**Arabidopsis thaliana CCZ1B – Vacuolar fusion protein CCZ1 homolog B**

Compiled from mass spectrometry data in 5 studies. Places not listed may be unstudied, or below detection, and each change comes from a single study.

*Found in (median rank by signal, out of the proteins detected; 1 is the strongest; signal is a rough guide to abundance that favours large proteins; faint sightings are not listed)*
cell suspension culture [no. 3000 of 4800 (1 study)]
root [no. 4300 of 7600 (3 studies, 2600 to 4300)]
seed [no. 5000 of 7800 (1 study)]